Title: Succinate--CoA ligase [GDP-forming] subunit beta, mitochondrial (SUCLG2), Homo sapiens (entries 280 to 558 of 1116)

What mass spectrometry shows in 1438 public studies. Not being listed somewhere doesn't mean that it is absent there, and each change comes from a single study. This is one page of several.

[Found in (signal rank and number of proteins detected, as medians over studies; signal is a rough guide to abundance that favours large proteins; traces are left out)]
  lung adenocarcinoma cells  no. 980 of 7100 (2 studies, 780 to 1200)
  ReN-derived astrocytes  no. 560 of 2300 (1 study)
  HT-1080 cells  no. 830 of 5000 (5 studies, 600 to 1200)
  CD8+ T cells  no. 570 of 2400 (4 studies, 450 to 1200)
  OCI-AML2 cells  no. 850 of 5200 (2 studies, 770 to 930)
  Huh7 cells  no. 1000 of 7300 (10 studies, middle half 820 to 1400)
  Ewing sarcoma xenograft tumors (Homo sapiens with Mus musculus)  no. 890 of 5600 (1 study)
  skeletal muscle myotubes  no. 700 of 3400 (2 studies, 590 to 800)
  skin organoid epidermis  no. 1000 of 7100 (1 study)
  A549-ACE2 cells  no. 900 of 5700 (3 studies, 360 to 1100)
  intervertebral disc (Homo sapiens with Mycobacterium tuberculosis)  no. 440 of 1400 (1 study)
  urinary bladder  no. 660 of 3100 (2 studies, 430 to 890)
  prefrontal cortex  no. 1100 of 8500 (1 study)
  MCF7 cells  no. 770 of 4100 (36 studies, middle half 600 to 960)
  1321N1 cells  no. 1200 of 11000 (1 study)
  UMRC-2 cells  no. 590 of 2400 (1 study)
  MIA PaCa-2 cells  no. 870 of 5200 (12 studies, middle half 590 to 1000)
  liver sinusoidal endothelial cells  no. 1000 of 6800 (1 study)
  cartilage chondrocytes  no. 670 of 3100 (1 study)
  midbrain organoids  no. 960 of 6300 (1 study)
  nasal epithelium ALI culture (Homo sapiens with Severe acute respiratory syndrome coronavirus 2)  no. 800 of 4300 (1 study)
  thyroid  no. 540 of 1900 (3 studies, 190 to 780)
  iPSC-derived cardiomyocytes  no. 830 of 4600 (6 studies, 630 to 1600)
  NCI-H660 cells  no. 1200 of 9500 (1 study)
  OCI-AML5 cells  no. 940 of 5900 (1 study)
  breast tumor  no. 740 of 3700 (8 studies, middle half 410 to 820)
  PSN1 cells  no. 1200 of 8900 (1 study)
  A375 cells  no. 940 of 5900 (14 studies, middle half 790 to 1300)
  IMR-90 cells  no. 1100 of 7500 (1 study)
  lentoid bodies  no. 1200 of 8700 (1 study)
  HSMM-C3 cells  no. 790 of 4100 (1 study)
  Mono-Mac-6 cells  no. 960 of 6000 (1 study)
  pancreatic cancer cells  no. 980 of 6300 (3 studies, 270 to 2400)
  bile duct  no. 840 of 4600 (1 study)
  DKFZ-BT66 cells  no. 940 of 5700 (1 study)
  pancreatic cancer cell lines  no. 740 of 3500 (1 study)
  nasal epithelium ALI culture  no. 820 of 4300 (1 study)
  LX-2 cells  no. 1100 of 7300 (2 studies, 700 to 1400)
  OV231 cells  no. 1100 of 7200 (1 study)
  umbilical cord blood  no. 590 of 2200 (1 study)
  pancreatic islets  no. 870 of 4700 (3 studies, 180 to 930)
  pancreatic ductal adenocarcinoma xenograft (Homo sapiens with Mus musculus)  no. 670 of 2800 (1 study)
  T2 cells  no. 880 of 4700 (1 study)
  thoracic aorta  no. 1100 of 6800 (1 study)
  MV4-11 cells  no. 1000 of 6300 (6 studies, 550 to 1800)
  cholangiocytes  no. 1100 of 7500 (1 study)
  pancreatic stellate cells  no. 670 of 2800 (2 studies, 570 to 780)
  Patu-T cells  no. 670 of 2800 (1 study)
  SK-MEL-147 cells  no. 1100 of 8000 (1 study)
  H4 cells  no. 920 of 5100 (1 study)
  KBM-7 cells  no. 1100 of 7500 (1 study)
  cancer cell lines  no. 1100 of 6900 (2 studies, 380 to 1800)
  HFF-1 cells (Homo sapiens with Human betaherpesvirus 5)  no. 920 of 5100 (1 study)
  gingival fibroblasts (Homo sapiens with Human alphaherpesvirus 1)  no. 940 of 5200 (1 study)
  iPSC-derived neuronal cells  no. 1100 of 7600 (1 study)
  hTERT RPE-1 cells  no. 1100 of 7100 (3 studies, 970 to 1900)
  peripheral blood AML blasts  no. 970 of 5500 (1 study)
  Ishikawa cells  no. 960 of 5400 (2 studies, 680 to 1200)
  OCI-AML3 cells  no. 860 of 4300 (3 studies, 560 to 1500)
  C3A cells  no. 770 of 3400 (1 study)
  A549-ACE2 cells (Homo sapiens with Severe acute respiratory syndrome coronavirus 2)  no. 990 of 5700 (3 studies, 360 to 1100)
  fibroblasts  no. 1000 of 5700 (6 studies, 830 to 2000)
  KM12SM cells  no. 1100 of 6700 (1 study)
  iPSC-derived cardiac cells  no. 1100 of 6800 (1 study)
  RERF-LC-KJ cells  no. 760 of 3300 (1 study)
  PL45 cells  no. 660 of 2500 (1 study)
  renal proximal tubular epithelial cells  no. 1200 of 7500 (1 study)
  dermal microvascular endothelial cells  no. 1100 of 6700 (2 studies, 420 to 1800)
  A431 cells  no. 1000 of 6200 (4 studies, 930 to 1500)
  PLB-985 cells  no. 1000 of 5900 (1 study)
  A549-ACE2 cells (Homo sapiens with Severe acute respiratory syndrome-related coronavirus)  no. 1000 of 5700 (1 study)
  placenta  no. 540 of 1600 (3 studies, 400 to 580)
  HEL cells  no. 1000 of 5500 (1 study)
  HUVEC  no. 1100 of 6000 (7 studies, 660 to 1800)
  HCCLM3 cells  no. 1000 of 5800 (1 study)
  Huh1 cells  no. 1000 of 5900 (2 studies)
  RH36 cells  no. 890 of 4300 (1 study)
  A549 cells (Homo sapiens with Influenza B virus)  no. 1000 of 5300 (1 study)
  NCI-H1975 cells  no. 1000 of 5500 (2 studies, 850 to 1200)
  pheochromocytoma cells  no. 830 of 3600 (1 study)
  visceral adipose tissue  no. 650 of 2300 (3 studies, 600 to 680)
  LM3 cells  no. 1000 of 5300 (1 study)
  pancreatic neuroendocrine neoplasm  no. 1100 of 7000 (1 study)
  bone marrow leukemic blasts  no. 640 of 2200 (1 study)
  U2OS cells  no. 970 of 5000 (19 studies, middle half 790 to 1300)
  Burkitt lymphoma tumor  no. 970 of 4900 (1 study)
  HAP1 cells  no. 1200 of 7000 (12 studies, middle half 880 to 1600)
  SiHa cells (Homo sapiens with Human papillomavirus type 16)  no. 880 of 3900 (1 study)
  trophectoderm stem cells  no. 770 of 3000 (1 study)
  activated CD4+ T cells  no. 820 of 3400 (1 study)
  1411H cells  no. 640 of 2100 (1 study)
  CD8+ T cell clones  no. 750 of 2800 (1 study)
  MDA-MB-231-LM2 cells  no. 1000 of 5600 (1 study)
  U1 cells (Homo sapiens with Human immunodeficiency virus 1)  no. 1100 of 6400 (1 study)
  esophageal epithelium  no. 700 of 2500 (1 study)
  Tig120 fibroblasts  no. 830 of 3500 (1 study)
  U251 cells  no. 1000 of 5400 (3 studies, 930 to 1100)
  Huh7 xenograft tumor (Homo sapiens with Mus musculus)  no. 940 of 4400 (1 study)
  CD8+ CAR-T cells  no. 1100 of 6400 (1 study)
  glomerulus  no. 600 of 1800 (5 studies, 420 to 720)
  aortic endothelial cells  no. 1100 of 6100 (2 studies, 680 to 1500)
  EGI-1 cells  no. 1100 of 5800 (1 study)
  colon organoids  no. 820 of 3300 (3 studies, 620 to 840)
  renal proximal tubular epithelial cells (Homo sapiens with BK polyomavirus)  no. 1200 of 7500 (1 study)
  amniotic fluid cells  no. 740 of 2700 (1 study)
  glomeruli  no. 880 of 3800 (2 studies, 760 to 1000)
  QH cells  no. 850 of 3500 (1 study)
  mature monocyte-derived dendritic cells (Homo sapiens with human herpesvirus 2)  no. 880 of 3800 (1 study)
  MDA-MB-231 cells  no. 970 of 4600 (36 studies, middle half 700 to 1400)
  T cells  no. 890 of 3900 (6 studies, 410 to 1400)
  293T cells (Homo sapiens with Severe acute respiratory syndrome coronavirus 2)  no. 1200 of 7600 (1 study)
  urothelial tumor cells  no. 870 of 3700 (1 study)
  MFM223 and MDA-MB-231 cells  no. 1200 of 6900 (1 study)
  THP-1 cells (Homo sapiens with Semliki Forest virus)  no. 1000 of 4900 (1 study)
  PC-3 cells  no. 1100 of 5800 (10 studies, middle half 950 to 1400)
  SK-N-SH cells  no. 840 of 3300 (1 study)
  skeletal muscle fibers  no. 720 of 2400 (5 studies, 490 to 2000)
  RCC4 cells  no. 1200 of 6300 (1 study)
  OECM-1 cells  no. 1200 of 6700 (1 study)
  QBI-293 cells  no. 1200 of 7000 (1 study)
  imBMEP-A cells  no. 870 of 3500 (1 study)
  THP-1 macrophages  no. 1000 of 4800 (9 studies, middle half 820 to 1200)
  HFFF-TERT fibroblasts (Homo sapiens with human cytomegalovirus)  no. 1100 of 5800 (1 study)
  LP-1 cells  no. 1300 of 8100 (1 study)
  bone marrow mesenchymal stromal cells  no. 1000 of 4800 (2 studies)
  MelJuSo cells  no. 1000 of 5000 (2 studies, 610 to 1500)
  glioblastoma stem cells  no. 810 of 2900 (2 studies, 500 to 1100)
  urothelial tumoroids  no. 920 of 3800 (1 study)
  air-liquid interface bronchial epithelial cultures (Homo sapiens with Rhinovirus C)  no. 660 of 1900 (1 study)
  umbilical vein endothelial cells  no. 960 of 4100 (6 studies, 200 to 1800)
  LPS141 cells  no. 1200 of 6600 (1 study)
  KG-1 cells  no. 1200 of 6000 (1 study)
  EOL-1 cells  no. 1100 of 5900 (1 study)
  BT-549 cells  no. 1300 of 7000 (3 studies, 890 to 1300)
  UM-UC-3 cells  no. 970 of 4100 (2 studies, 800 to 1100)
  SKOV3-IP1 cells  no. 1200 of 6300 (1 study)
  SW480 cells  no. 1200 of 6700 (8 studies, middle half 920 to 1700)
  iPSC-derived astrocytes  no. 1200 of 6800 (4 studies, 460 to 1800)
  iPSC-derived neural cells  no. 1400 of 8300 (1 study)
  cardiac organoids  no. 1100 of 5200 (2 studies, 800 to 1400)
  iPSC-derived astrocytes (Homo sapiens with JC polyomavirus)  no. 1300 of 7600 (1 study)
  VM-Cub-1 cells  no. 740 of 2400 (1 study)
  articular chondrocytes  no. 1300 of 7200 (1 study)
  coronary artery smooth muscle cells  no. 920 of 3600 (2 studies, 900 to 920)
  SK-MEL-2 cells  no. 1200 of 6600 (1 study)
  decidua  no. 660 of 1900 (1 study)
  skin fibroblasts  no. 970 of 4100 (9 studies, middle half 880 to 1300)
  MDA-MB-468 cells  no. 1100 of 5600 (5 studies, 780 to 1500)
  endothelial colony forming cells  no. 1400 of 8300 (1 study)
  skin  no. 900 of 3400 (11 studies, middle half 630 to 1100)
  glioma stem cells  no. 1300 of 7000 (3 studies, 1200 to 1500)
  uterosacral ligament  no. 450 of 870 (1 study)
  intervertebral disc  no. 570 of 1400 (1 study)
  brain  no. 1100 of 4900 (4 studies, 690 to 1900)
  monocytes  no. 830 of 2900 (4 studies, 490 to 1100)
  KYSE-270 cells  no. 1400 of 8300 (1 study)
  urothelial cells  no. 1300 of 7500 (1 study)
  SCC61 cells  no. 890 of 3300 (1 study)
  HCT116 cells  no. 1100 of 5100 (34 studies, middle half 860 to 1300)
  glioblastoma tumor  no. 880 of 3100 (1 study)
  SNU-387 cells  no. 1300 of 6300 (2 studies, 1100 to 1400)
  H1944 cells  no. 810 of 2700 (1 study)
  BT40 cells  no. 1100 of 4600 (1 study)
  Merkel cell carcinoma xenograft tumor (Homo sapiens with Mus musculus)  no. 1600 of 11000 (1 study)
  SEM cells  no. 1400 of 8100 (1 study)
  HEL92.1.7 cells  no. 1200 of 5800 (1 study)
  mobilized peripheral blood CD34+ cells  no. 1400 of 8300 (1 study)
  HFFF2 cells (Homo sapiens with Human betaherpesvirus 5)  no. 1300 of 6800 (1 study)
  BeWo b30 cells  no. 1000 of 4000 (1 study)
  SET-2 cells  no. 1200 of 5900 (1 study)
  SW620 cells  no. 1300 of 6500 (5 studies, 1100 to 2300)
  Expi293F cells  no. 940 of 3400 (1 study)
  acute myeloid leukemia cells  no. 1100 of 4300 (1 study)
  bone marrow  no. 1000 of 3800 (2 studies, 880 to 1100)
  HL-60 cells  no. 1100 of 4600 (6 studies, 660 to 2800)
  T-ALL cells  no. 1400 of 7500 (1 study)
  SW480 and SW620 cells  no. 980 of 3700 (1 study)
  skeletal muscle  no. 770 of 2300 (14 studies, middle half 600 to 1000)
  RC-K8 cells  no. 1400 of 7800 (1 study)
  liver endothelial cells  no. 1500 of 8400 (1 study)
  craniopharyngioma  no. 980 of 3600 (1 study)
  NCI-H1568 cells  no. 1400 of 7200 (1 study)
  organotypic epidermis  no. 1300 of 6700 (1 study)
  lymphoma cell lines  no. 1600 of 9100 (1 study)
  iPSC-derived myoblasts  no. 1200 of 5700 (1 study)
  mesenchymal stem cells  no. 1100 of 4800 (4 studies, 540 to 1400)
  293T cells  no. 1200 of 5400 (2 studies)
  urothelial cells (Homo sapiens with BK polyomavirus)  no. 1400 of 7500 (1 study)
  lung alveoli  no. 680 of 1700 (1 study)
  lung  no. 930 of 3200 (10 studies, middle half 700 to 1100)
  adrenal medulla  no. 810 of 2400 (1 study)
  A549 cells (Homo sapiens with Severe acute respiratory syndrome coronavirus 2)  no. 1100 of 4100 (4 studies, 680 to 1400)
  HEK293T cells  no. 1200 of 5400 (44 studies, middle half 980 to 1600)
  metastatic tumor  no. 760 of 2100 (1 study)
  SK-HEP-1 cells  no. 1000 of 3600 (1 study)
  fibroblastic foci  no. 860 of 2700 (1 study)
  143B cells  no. 1100 of 4500 (1 study)
  THP-1 cells  no. 1100 of 4400 (19 studies, middle half 790 to 1500)
  MEG-01 cells  no. 1400 of 7300 (2 studies, 920 to 1900)
  brain endothelial cells  no. 1500 of 8500 (1 study)
  HK-2 cells (Homo sapiens with Severe acute respiratory syndrome coronavirus 2)  no. 1100 of 4300 (1 study)
  glioblastoma cells  no. 1000 of 3600 (7 studies, 490 to 1200)
  PANC-1 and stellate cell co-culture  no. 790 of 2200 (1 study)
  placenta barrier model  no. 1400 of 7000 (1 study)
  kidney organoids  no. 1000 of 3800 (2 studies, 820 to 1300)
  HPNE cells  no. 1200 of 4900 (1 study)
  SK-N-SH cells (Homo sapiens with Japanese encephalitis virus)  no. 950 of 3200 (1 study)
  epithelium overlying fibroblastic foci  no. 850 of 2500 (1 study)
  NB1 cells  no. 1500 of 8300 (2 studies, 1000 to 2000)
  JeKo-1 cells  no. 1300 of 5500 (1 study)
  coronary artery endothelial cells  no. 1100 of 3900 (4 studies, 760 to 1500)
  dental pulp stem cells  no. 1100 of 4400 (1 study)
  olfactory neuroepithelial cells  no. 920 of 2900 (1 study)
  HT-29 cells  no. 1400 of 7100 (6 studies, 660 to 2600)
  MOLM-13 cells  no. 1300 of 5800 (3 studies, 1300 to 2300)
  SK-N-SH cells (Homo sapiens with West Nile virus)  no. 970 of 3200 (1 study)
  lung endothelial cells  no. 1600 of 8500 (1 study)
  SQ20B cells  no. 980 of 3200 (1 study)
  SK-MEL-239 cells  no. 1200 of 4700 (1 study)
  MRC-5 cells  no. 1200 of 4700 (2 studies, 590 to 1800)
  KURAMOCHI cells  no. 1200 of 5100 (1 study)
  granulosa cells  no. 1100 of 4000 (4 studies, 850 to 1600)
  JSQ-3 cells  no. 980 of 3300 (1 study)
  cardiac endothelial cells  no. 1600 of 8400 (1 study)
  A375R cells  no. 1300 of 5600 (1 study)
  kidney endothelial cells  no. 1600 of 8500 (1 study)
  prostate  no. 880 of 2500 (3 studies, 380 to 1400)
  MNT-1 cells  no. 1300 of 5800 (2 studies, 580 to 2100)
  bronchial epithelial cells  no. 1100 of 3700 (3 studies, 520 to 2300)
  OPM-2 cells  no. 1600 of 8100 (1 study)
  meningioma  no. 810 of 2100 (1 study)
  SCC-25 cells  no. 1000 of 3300 (1 study)
  iPSC-derived midbrain progenitor cells  no. 1400 of 6700 (1 study)
  chorionic villi  no. 690 of 1500 (1 study)
  RD cells  no. 1600 of 7700 (2 studies, 950 to 2200)
  gastric tumor tissue  no. 680 of 1500 (1 study)
  H292 cells  no. 720 of 1700 (1 study)
  monocyte-derived macrophages  no. 1100 of 3900 (10 studies, middle half 780 to 1300)
  cerebral organoids  no. 1300 of 5400 (9 studies, middle half 990 to 2100)
  paraganglioma  no. 1000 of 3500 (1 study)
  NCI-H2030 cells  no. 1300 of 5600 (2 studies, 1200 to 1400)
  endothelial cells  no. 1200 of 4300 (1 study)
  teratoma  no. 1000 of 3400 (1 study)
  hematopoietic stem cells  no. 1000 of 3500 (1 study)
  SU-DIPGXIII cells  no. 910 of 2600 (1 study)
  WM-266-4 cells  no. 880 of 2500 (1 study)
  monocyte-derived mature dendritic cells (Homo sapiens with Human alphaherpesvirus 2)  no. 1100 of 3900 (1 study)
  white matter  no. 1300 of 5200 (2 studies)
  CaOV3 cells  no. 1300 of 5000 (1 study)
  Panc-1 cells  no. 1100 of 3800 (8 studies, middle half 990 to 1500)
  myotubes  no. 900 of 2500 (3 studies, 720 to 1700)
  dermis  no. 900 of 2500 (2 studies, 870 to 930)
  ARPE-19 cells  no. 1500 of 6600 (2 studies, 1000 to 1900)
  sputum  no. 920 of 2600 (1 study)
  BT12 cells  no. 880 of 2400 (1 study)
  synovial fibroblasts  no. 1200 of 4100 (2 studies, 820 to 1500)
  N/TERT keratinocytes  no. 1200 of 4700 (1 study)
  KG-1a cells  no. 1400 of 6000 (1 study)
  LN-229 cells  no. 810 of 2000 (2 studies, 670 to 940)
  epidermis of skin equivalent  no. 1100 of 3700 (1 study)
  HBEC3-KT cells  no. 1200 of 4600 (1 study)
  H1299 cells  no. 1600 of 7300 (3 studies, 900 to 1800)
  ACHN cells  no. 1100 of 3400 (1 study)
  dermal fibroblasts  no. 1300 of 5300 (10 studies, middle half 1100 to 1500)
  cardiac microtissue  no. 1100 of 3300 (1 study)
  CD34+ hematopoietic stem/progenitor cells  no. 1500 of 7000 (1 study)
  WI-38 cells  no. 930 of 2500 (1 study)
  mature monocyte-derived dendritic cells (Homo sapiens with human herpesvirus 1)  no. 1100 of 3800 (1 study)
  AC16 cells  no. 1500 of 6500 (2 studies, 1300 to 1700)
  foreskin fibroblasts  no. 1000 of 3000 (3 studies, 480 to 1700)
  dermal interstitial fluid  no. 670 of 1300 (1 study)
  cortical organoids  no. 1300 of 4900 (4 studies, 1100 to 3100)
  BJ-5ta cells  no. 1500 of 6400 (1 study)
  low-grade serous ovarian cancer cells  no. 1100 of 3400 (1 study)
  neuroblastoma cells  no. 1200 of 3800 (1 study)
  SK-OV-3 cells  no. 1200 of 3900 (5 studies, 740 to 1800)
  epidermal keratinocytes  no. 1100 of 3400 (2 studies, 970 to 1200)
  high-grade glioma  no. 1100 of 3500 (2 studies)
  SW48 cells  no. 1100 of 3400 (1 study)